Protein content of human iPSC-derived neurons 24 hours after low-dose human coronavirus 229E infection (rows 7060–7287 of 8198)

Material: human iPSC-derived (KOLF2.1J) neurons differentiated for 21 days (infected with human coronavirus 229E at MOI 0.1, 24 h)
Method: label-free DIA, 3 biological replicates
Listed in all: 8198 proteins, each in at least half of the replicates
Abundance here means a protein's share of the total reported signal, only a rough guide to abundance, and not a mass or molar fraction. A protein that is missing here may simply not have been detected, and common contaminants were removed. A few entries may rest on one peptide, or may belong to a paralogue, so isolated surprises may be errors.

| rank | gene | protein name | organism | amount (ppm) |
| --- | --- | --- | --- | --- |
| 7060 | PAXIP1 | PAX-interacting protein 1 | Homo sapiens | 2.4 |
| 7061 | C1QL1 | C1q-related factor | Homo sapiens | 2.4 |
| 7062 | R3HDM4 | R3H domain-containing protein 4 | Homo sapiens | 2.4 |
| 7063 | PRODH | Proline dehydrogenase 1, mitochondrial | Homo sapiens | 2.4 |
| 7064 | RBMX2 | RNA-binding motif protein, X-linked 2 | Homo sapiens | 2.4 |
| 7065 | LRRN1 | Leucine-rich repeat neuronal protein 1 | Homo sapiens | 2.4 |
| 7066 | YIPF1 | Protein YIPF1 | Homo sapiens | 2.4 |
| 7067 | HAUS3 | HAUS augmin-like complex subunit 3 | Homo sapiens | 2.4 |
| 7068 | NID1 | Nidogen-1 | Homo sapiens | 2.4 |
| 7069 | DACH2 | Dachshund homolog 2 | Homo sapiens | 2.4 |
| 7070 | PPP2R3B | Serine/threonine-protein phosphatase 2A regulatory subunit B'' subunit beta | Homo sapiens | 2.4 |
| 7071 | GDF11 | Growth/differentiation factor 11 | Homo sapiens | 2.4 |
| 7072 | RELL2 | RELT-like protein 2 | Homo sapiens | 2.4 |
| 7073 | BLTP2 | Bridge-like lipid transfer protein family member 2 | Homo sapiens | 2.4 |
| 7074 | TAF5L | TAF5-like RNA polymerase II p300/CBP-associated factor-associated factor 65 kDa subunit 5L | Homo sapiens | 2.4 |
| 7075 | C1orf122 | Uncharacterized protein C1orf122 | Homo sapiens | 2.4 |
| 7076 | RPF1 | Ribosome production factor 1 | Homo sapiens | 2.4 |
| 7077 | REPS2 | RalBP1-associated Eps domain-containing protein 2 | Homo sapiens | 2.4 |
| 7078 | CENPC | Centromere protein C | Homo sapiens | 2.4 |
| 7079 | UBAP1 | Ubiquitin-associated protein 1 | Homo sapiens | 2.4 |
| 7080 | DRAXIN | Draxin | Homo sapiens | 2.4 |
| 7081 | TMEM74B | Transmembrane protein 74B | Homo sapiens | 2.4 |
| 7082 | SRPX | Sushi repeat-containing protein SRPX | Homo sapiens | 2.4 |
| 7083 | CDH18 | Cadherin-18 | Homo sapiens | 2.4 |
| 7084 | ZNF362 | Zinc finger protein 362 | Homo sapiens | 2.4 |
| 7085 | ABT1 | Activator of basal transcription 1 | Homo sapiens | 2.4 |
| 7086 | DNAJC21 | DnaJ homolog subfamily C member 21 | Homo sapiens | 2.4 |
| 7087 | CENPB | Major centromere autoantigen B | Homo sapiens | 2.4 |
| 7088 | ANKH | Mineralization regulator ANKH | Homo sapiens | 2.4 |
| 7089 | ZC3H6 | Zinc finger CCCH domain-containing protein 6 | Homo sapiens | 2.4 |
| 7090 | ANAPC10 | Anaphase-promoting complex subunit 10 | Homo sapiens | 2.4 |
| 7091 | ALKBH8 | tRNA (carboxymethyluridine(34)-5-O)-methyltransferase ALKBH8 | Homo sapiens | 2.4 |
| 7092 | POT1 | Protection of telomeres protein 1 | Homo sapiens | 2.4 |
| 7093 | TAF2 | Transcription initiation factor TFIID subunit 2 | Homo sapiens | 2.4 |
| 7094 | TUT1 | Speckle targeted PIP5K1A-regulated poly(A) polymerase | Homo sapiens | 2.4 |
| 7095 | VASH2 | Tubulinyl-Tyr carboxypeptidase 2 | Homo sapiens | 2.4 |
| 7096 | FIZ1 | Flt3-interacting zinc finger protein 1 | Homo sapiens | 2.4 |
| 7097 | KRI1 | Protein KRI1 homolog | Homo sapiens | 2.4 |
| 7098 | AMOTL2 | Angiomotin-like protein 2 | Homo sapiens | 2.3 |
| 7099 | COMMD6 | COMM domain-containing protein 6 | Homo sapiens | 2.3 |
| 7100 | BRD9 | Bromodomain-containing protein 9 | Homo sapiens | 2.3 |
| 7101 | TSPAN2 | Tetraspanin-2 | Homo sapiens | 2.3 |
| 7102 | KCTD17 | BTB/POZ domain-containing protein KCTD17 | Homo sapiens | 2.3 |
| 7103 | KCNN4 | Intermediate conductance calcium-activated potassium channel protein 4 | Homo sapiens | 2.3 |
| 7104 | MAP7 | Ensconsin | Homo sapiens | 2.3 |
| 7105 | TK1 | Thymidine kinase, cytosolic | Homo sapiens | 2.3 |
| 7106 | PLTP | Phospholipid transfer protein | Homo sapiens | 2.3 |
| 7107 | PAPOLG | Poly(A) polymerase gamma | Homo sapiens | 2.3 |
| 7108 | FAM13B | Protein FAM13B | Homo sapiens | 2.3 |
| 7109 | ZNF644 | Zinc finger protein 644 | Homo sapiens | 2.3 |
| 7110 | CXCR4 | C-X-C chemokine receptor type 4 | Homo sapiens | 2.3 |
| 7111 | MED15 | Mediator of RNA polymerase II transcription subunit 15 | Homo sapiens | 2.3 |
| 7112 | FOXO3 | Forkhead box protein O3 | Homo sapiens | 2.3 |
| 7113 | KCTD3 | BTB/POZ domain-containing protein KCTD3 | Homo sapiens | 2.3 |
| 7114 | ARHGEF10 | Rho guanine nucleotide exchange factor 10 | Homo sapiens | 2.3 |
| 7115 | TSTD2 | Thiosulfate sulfurtransferase/rhodanese-like domain-containing protein 2 | Homo sapiens | 2.3 |
| 7116 | IQSEC2 | IQ motif and SEC7 domain-containing protein 2 | Homo sapiens | 2.3 |
| 7117 | IFT80 | Intraflagellar transport protein 80 homolog | Homo sapiens | 2.3 |
| 7118 | EZH2 | Histone-lysine N-methyltransferase EZH2 | Homo sapiens | 2.3 |
| 7119 | BMPR1A | Bone morphogenetic protein receptor type-1A | Homo sapiens | 2.3 |
| 7120 | SLC25A16 | Solute carrier family 25 member 16 | Homo sapiens | 2.3 |
| 7121 | GCFC2 | Intron Large complex component GCFC2 | Homo sapiens | 2.3 |
| 7122 | WRN | Bifunctional 3'-5' exonuclease/ATP-dependent helicase WRN | Homo sapiens | 2.3 |
| 7123 | RMI2 | RecQ-mediated genome instability protein 2 | Homo sapiens | 2.3 |
| 7124 | NCOA6 | Nuclear receptor coactivator 6 | Homo sapiens | 2.3 |
| 7125 | APPBP2 | Amyloid protein-binding protein 2 | Homo sapiens | 2.3 |
| 7126 | SOBP | Sine oculis-binding protein homolog | Homo sapiens | 2.3 |
| 7127 | ARID4B/ARID4A | AT-rich interactive domain-containing protein 4B | Homo sapiens | 2.3 |
| 7128 | TAF5 | Transcription initiation factor TFIID subunit 5 | Homo sapiens | 2.3 |
| 7129 | FAM110A | Protein FAM110A | Homo sapiens | 2.3 |
| 7130 | DOCK5 | Dedicator of cytokinesis protein 5 | Homo sapiens | 2.3 |
| 7131 | COMMD1 | COMM domain-containing protein 1 | Homo sapiens | 2.3 |
| 7132 | GAS2L3 | GAS2-like protein 3 | Homo sapiens | 2.3 |
| 7133 | BRINP2 | BMP/retinoic acid-inducible neural-specific protein 2 | Homo sapiens | 2.3 |
| 7134 | DYNC2I1 | Cytoplasmic dynein 2 intermediate chain 1 | Homo sapiens | 2.3 |
| 7135 | BRF1 | Transcription factor IIIB 90 kDa subunit | Homo sapiens | 2.3 |
| 7136 | CHFR | E3 ubiquitin-protein ligase CHFR | Homo sapiens | 2.3 |
| 7137 | CCNT1/CCNT2 | Cyclin-T1 | Homo sapiens | 2.3 |
| 7138 | SLC24A2 | Sodium/potassium/calcium exchanger 2 | Homo sapiens | 2.3 |
| 7139 | GCC2 | GRIP and coiled-coil domain-containing protein 2 | Homo sapiens | 2.3 |
| 7140 | ST3GAL5 | Lactosylceramide alpha-2,3-sialyltransferase | Homo sapiens | 2.3 |
| 7141 | KLHL13 | Kelch-like protein 13 | Homo sapiens | 2.3 |
| 7142 | CASKIN2 | Caskin-2 | Homo sapiens | 2.3 |
| 7143 | ABCB9 | ABC-type oligopeptide transporter ABCB9 | Homo sapiens | 2.3 |
| 7144 | LHX5/LHX1 | LIM/homeobox protein Lhx5 | Homo sapiens | 2.3 |
| 7145 | JTB | Protein JTB | Homo sapiens | 2.3 |
| 7146 | SPIN2B/SPIN2A | Spindlin-2B | Homo sapiens | 2.3 |
| 7147 | AMIGO3 | Amphoterin-induced protein 3 | Homo sapiens | 2.3 |
| 7148 | SPRYD3 | SPRY domain-containing protein 3 | Homo sapiens | 2.3 |
| 7149 | C19orf47 | Uncharacterized protein C19orf47 | Homo sapiens | 2.3 |
| 7150 | SNX16 | Sorting nexin-16 | Homo sapiens | 2.3 |
| 7151 | ITGB1BP1 | Integrin beta-1-binding protein 1 | Homo sapiens | 2.2 |
| 7152 | KCNH7 | Voltage-gated inwardly rectifying potassium channel KCNH7 | Homo sapiens | 2.2 |
| 7153 | SUMO3 | Small ubiquitin-related modifier 3 | Homo sapiens | 2.2 |
| 7154 | BRD7 | Bromodomain-containing protein 7 | Homo sapiens | 2.2 |
| 7155 | CACNB4 | Voltage-dependent L-type calcium channel subunit beta-4 | Homo sapiens | 2.2 |
| 7156 | GALM | Galactose mutarotase | Homo sapiens | 2.2 |
| 7157 | ZBTB34 | Zinc finger and BTB domain-containing protein 34 | Homo sapiens | 2.2 |
| 7158 | ELP4 | Elongator complex protein 4 | Homo sapiens | 2.2 |
| 7159 | BSDC1 | BSD domain-containing protein 1 | Homo sapiens | 2.2 |
| 7160 | TMEM62 | Transmembrane protein 62 | Homo sapiens | 2.2 |
| 7161 | FAM193A | Protein FAM193A | Homo sapiens | 2.2 |
| 7162 | PRKD1 | Serine/threonine-protein kinase D1 | Homo sapiens | 2.2 |
| 7163 | NFAT5 | Nuclear factor of activated T-cells 5 | Homo sapiens | 2.2 |
| 7164 | PLPP7 | Inactive phospholipid phosphatase 7 | Homo sapiens | 2.2 |
| 7165 | BALF5 | DNA polymerase catalytic subunit | Epstein-Barr virus | 2.2 |
| 7166 | EPHA8 | Ephrin type-A receptor 8 | Homo sapiens | 2.2 |
| 7167 | SEMA4A | Semaphorin-4A | Homo sapiens | 2.2 |
| 7168 | LGI4 | Leucine-rich repeat LGI family member 4 | Homo sapiens | 2.2 |
| 7169 | RFX5 | DNA-binding protein RFX5 | Homo sapiens | 2.2 |
| 7170 | IFT74 | Intraflagellar transport protein 74 homolog | Homo sapiens | 2.2 |
| 7171 | TMEM179 | Transmembrane protein 179 | Homo sapiens | 2.2 |
| 7172 | USP6NL | USP6 N-terminal-like protein | Homo sapiens | 2.2 |
| 7173 | MTCL1 | Microtubule cross-linking factor 1 | Homo sapiens | 2.2 |
| 7174 | GNAT3 | Guanine nucleotide-binding protein G(t) subunit alpha-3 | Homo sapiens | 2.2 |
| 7175 | CST3 | Cystatin-C | Homo sapiens | 2.2 |
| 7176 | ZFAND5 | AN1-type zinc finger protein 5 | Homo sapiens | 2.2 |
| 7177 | GATC | Glutamyl-tRNA(Gln) amidotransferase subunit C, mitochondrial | Homo sapiens | 2.2 |
| 7178 | RNF145 | RING finger protein 145 | Homo sapiens | 2.2 |
| 7179 | FBXO31 | F-box only protein 31 | Homo sapiens | 2.2 |
| 7180 | LRATD2 | Protein LRATD2 | Homo sapiens | 2.2 |
| 7181 | ATP6V1E2 | V-type proton ATPase subunit E 2 | Homo sapiens | 2.2 |
| 7182 | EPHA2 | Ephrin type-A receptor 2 | Homo sapiens | 2.2 |
| 7183 | ST6GAL1 | Beta-galactoside alpha-2,6-sialyltransferase 1 | Homo sapiens | 2.2 |
| 7184 | INO80 | Chromatin-remodeling ATPase INO80 | Homo sapiens | 2.2 |
| 7185 | THTPA | Thiamine-triphosphatase | Homo sapiens | 2.2 |
| 7186 | TMEM101 | Transmembrane protein 101 | Homo sapiens | 2.2 |
| 7187 | ZNF672 | Zinc finger protein 672 | Homo sapiens | 2.2 |
| 7188 | PTPN3 | Tyrosine-protein phosphatase non-receptor type 3 | Homo sapiens | 2.2 |
| 7189 | KAT6A | Histone acetyltransferase KAT6A | Homo sapiens | 2.2 |
| 7190 | PHF8 | Histone lysine demethylase PHF8 | Homo sapiens | 2.2 |
| 7191 | FAM78B | Protein FAM78B | Homo sapiens | 2.2 |
| 7192 | SMYD4 | Protein-lysine N-methyltransferase SMYD4 | Homo sapiens | 2.2 |
| 7193 | ZNF865 | Zinc finger protein 865 | Homo sapiens | 2.2 |
| 7194 | SLC35E3 | Solute carrier family 35 member E3 | Homo sapiens | 2.2 |
| 7195 | STRADB | STE20-related kinase adapter protein beta | Homo sapiens | 2.2 |
| 7196 | FSTL4 | Follistatin-related protein 4 | Homo sapiens | 2.2 |
| 7197 | POLR2J | DNA-directed RNA polymerase II subunit RPB11-a | Homo sapiens | 2.2 |
| 7198 | ZBED1 | E3 SUMO-protein ligase ZBED1 | Homo sapiens | 2.2 |
| 7199 | KCNT2 | Potassium channel subfamily T member 2 | Homo sapiens | 2.2 |
| 7200 | ZCRB1 | Zinc finger CCHC-type and RNA-binding motif-containing protein 1 | Homo sapiens | 2.2 |
| 7201 | SLC39A9 | Zinc transporter ZIP9 | Homo sapiens | 2.1 |
| 7202 | SLC9A9 | Sodium/hydrogen exchanger 9 | Homo sapiens | 2.1 |
| 7203 | DYNC2LI1 | Cytoplasmic dynein 2 light intermediate chain 1 | Homo sapiens | 2.1 |
| 7204 | C19orf53 | Leydig cell tumor 10 kDa protein homolog | Homo sapiens | 2.1 |
| 7205 | SPTB | Spectrin beta chain, erythrocytic | Homo sapiens | 2.1 |
| 7206 | PCDHB7 | Protocadherin beta-7 | Homo sapiens | 2.1 |
| 7207 | TRAM1L1 | Translocating chain-associated membrane protein 1-like 1 | Homo sapiens | 2.1 |
| 7208 | RNASEH2B | Ribonuclease H2 subunit B | Homo sapiens | 2.1 |
| 7209 | FBXL4 | F-box/LRR-repeat protein 4 | Homo sapiens | 2.1 |
| 7210 | CHST12 | Carbohydrate sulfotransferase 12 | Homo sapiens | 2.1 |
| 7211 | KIF22 | Kinesin-like protein KIF22 | Homo sapiens | 2.1 |
| 7212 | ZFP62 | Zinc finger protein 62 homolog | Homo sapiens | 2.1 |
| 7213 | NPTXR | Neuronal pentraxin receptor | Homo sapiens | 2.1 |
| 7214 | AREL1 | Apoptosis-resistant E3 ubiquitin protein ligase 1 | Homo sapiens | 2.1 |
| 7215 | ABCG4 | ATP-binding cassette sub-family G member 4 | Homo sapiens | 2.1 |
| 7216 | STK11IP | Serine/threonine-protein kinase 11-interacting protein | Homo sapiens | 2.1 |
| 7217 | PIGX | GPI alpha-1,4-mannosyltransferase I, stabilizing subunit | Homo sapiens | 2.1 |
| 7218 | ZNF8 | Zinc finger protein 8 | Homo sapiens | 2.1 |
| 7219 | ATP13A3 | Polyamine-transporting ATPase 13A3 | Homo sapiens | 2.1 |
| 7220 | KAT5 | Histone acetyltransferase KAT5 | Homo sapiens | 2.1 |
| 7221 | SPARC | SPARC | Homo sapiens | 2.1 |
| 7222 | BTRC | F-box/WD repeat-containing protein 1A | Homo sapiens | 2.1 |
| 7223 | NUDT18 | 8-oxo-dGDP phosphatase NUDT18 | Homo sapiens | 2.1 |
| 7224 | IFT57 | Intraflagellar transport protein 57 homolog | Homo sapiens | 2.1 |
| 7225 | CFAP418 | Cilia- and flagella-associated protein 418 | Homo sapiens | 2.1 |
| 7226 | TATDN2 | 3'-5' RNA nuclease TATDN2 | Homo sapiens | 2.1 |
| 7227 | KLF12 | Krueppel-like factor 12 | Homo sapiens | 2.1 |
| 7228 | PPP1R16B | Protein phosphatase 1 regulatory inhibitor subunit 16B | Homo sapiens | 2.1 |
| 7229 | TMF1 | TATA element modulatory factor | Homo sapiens | 2.1 |
| 7230 | FGGY | FGGY carbohydrate kinase domain-containing protein | Homo sapiens | 2.1 |
| 7231 | PRDM2 | PR domain zinc finger protein 2 | Homo sapiens | 2.1 |
| 7232 | AKAP11 | A-kinase anchor protein 11 | Homo sapiens | 2.1 |
| 7233 | ZHX1 | Zinc fingers and homeoboxes protein 1 | Homo sapiens | 2.1 |
| 7234 | GJC1 | Gap junction gamma-1 protein | Homo sapiens | 2.1 |
| 7235 | PRPS2 | Ribose-phosphate pyrophosphokinase 2 | Homo sapiens | 2.1 |
| 7236 | SUZ12 | Polycomb protein SUZ12 | Homo sapiens | 2.1 |
| 7237 | KMT2C | Histone-lysine N-methyltransferase 2C | Homo sapiens | 2.1 |
| 7238 | AFG1L | AFG1-like ATPase | Homo sapiens | 2.1 |
| 7239 | DCAF6 | DDB1- and CUL4-associated factor 6 | Homo sapiens | 2.1 |
| 7240 | KIF7 | Kinesin-like protein KIF7 | Homo sapiens | 2.1 |
| 7241 | REL | Proto-oncogene c-Rel | Homo sapiens | 2.1 |
| 7242 | TMEM260 | Protein O-mannosyl-transferase TMEM260 | Homo sapiens | 2.1 |
| 7243 | SLC29A4 | Equilibrative nucleoside transporter 4 | Homo sapiens | 2.1 |
| 7244 | ZKSCAN3/ZNF311/ZKSCAN4 | Zinc finger protein with KRAB and SCAN domains 3 | Homo sapiens | 2.1 |
| 7245 | B4GALT4 | Beta-1,4-galactosyltransferase 4 | Homo sapiens | 2.1 |
| 7246 | OTX1/OTX2 | Homeobox protein OTX1 | Homo sapiens | 2.1 |
| 7247 | GXYLT1 | Glucoside xylosyltransferase 1 | Homo sapiens | 2.1 |
| 7248 | DNAJB7 | DnaJ homolog subfamily B member 7 | Homo sapiens | 2.1 |
| 7249 | LRRC8B | Volume-regulated anion channel subunit LRRC8B | Homo sapiens | 2.1 |
| 7250 | USP16 | Ubiquitin carboxyl-terminal hydrolase 16 | Homo sapiens | 2.1 |
| 7251 | BRWD1 | Bromodomain and WD repeat-containing protein 1 | Homo sapiens | 2.1 |
| 7252 | PUS3 | tRNA pseudouridine(38/39) synthase | Homo sapiens | 2.1 |
| 7253 | LAMA1 | Laminin subunit alpha-1 | Homo sapiens | 2.1 |
| 7254 | NSMAF | Protein FAN | Homo sapiens | 2 |
| 7255 | TAF4 | Transcription initiation factor TFIID subunit 4 | Homo sapiens | 2 |
| 7256 | PPP2R3A/PPP2R3B | Serine/threonine-protein phosphatase 2A regulatory subunit B'' subunit alpha | Homo sapiens | 2 |
| 7257 | SFT2D3 | Vesicle transport protein SFT2C | Homo sapiens | 2 |
| 7258 | ORF2 | Membrane protein 2 | Varicella-zoster virus | 2 |
| 7259 | STEEP1 | STING ER exit protein | Homo sapiens | 2 |
| 7260 | LGALS1 | Galectin-1 | Homo sapiens | 2 |
| 7261 | TADA1 | Transcriptional adapter 1 | Homo sapiens | 2 |
| 7262 | ZNF143 | Zinc finger protein 143 | Homo sapiens | 2 |
| 7263 | EGFR | Epidermal growth factor receptor | Homo sapiens | 2 |
| 7264 | CRHR2 | Corticotropin-releasing factor receptor 2 | Homo sapiens | 2 |
| 7265 | PAG1 | Phosphoprotein associated with glycosphingolipid-enriched microdomains 1 | Homo sapiens | 2 |
| 7266 | FOXRED2 | FAD-dependent oxidoreductase domain-containing protein 2 | Homo sapiens | 2 |
| 7267 | IL6ST | Interleukin-6 receptor subunit beta | Homo sapiens | 2 |
| 7268 | HPCA | Neuron-specific calcium-binding protein hippocalcin | Homo sapiens | 2 |
| 7269 | SLC25A21 | Mitochondrial 2-oxodicarboxylate carrier | Homo sapiens | 2 |
| 7270 | CNOT6L | CCR4-NOT transcription complex subunit 6-like | Homo sapiens | 2 |
| 7271 | BTBD10 | BTB/POZ domain-containing protein 10 | Homo sapiens | 2 |
| 7272 | CD2AP | CD2-associated protein | Homo sapiens | 2 |
| 7273 | TPK1 | Thiamine pyrophosphokinase 1 | Homo sapiens | 2 |
| 7274 | MIEF2 | Mitochondrial dynamics protein MID49 | Homo sapiens | 2 |
| 7275 | TLL2/BMP1 | Tolloid-like protein 2 | Homo sapiens | 2 |
| 7276 | PDCD7 | Programmed cell death protein 7 | Homo sapiens | 2 |
| 7277 | DTX4 | E3 ubiquitin-protein ligase DTX4 | Homo sapiens | 2 |
| 7278 | PDZD7 | PDZ domain-containing protein 7 | Homo sapiens | 2 |
| 7279 | GCC1 | GRIP and coiled-coil domain-containing protein 1 | Homo sapiens | 2 |
| 7280 | AMBRA1 | Activating molecule in BECN1-regulated autophagy protein 1 | Homo sapiens | 2 |
| 7281 | KAT14 | Cysteine-rich protein 2-binding protein | Homo sapiens | 2 |
| 7282 | GAB1 | GRB2-associated-binding protein 1 | Homo sapiens | 2 |
| 7283 | BIN3 | Bridging integrator 3 | Homo sapiens | 2 |
| 7284 | PABPC5 | Polyadenylate-binding protein 5 | Homo sapiens | 2 |
| 7285 | NYNRIN | Protein NYNRIN | Homo sapiens | 2 |
| 7286 | FAM3A | Protein FAM3A | Homo sapiens | 2 |
| 7287 | GRM4 | Metabotropic glutamate receptor 4 | Homo sapiens | 2 |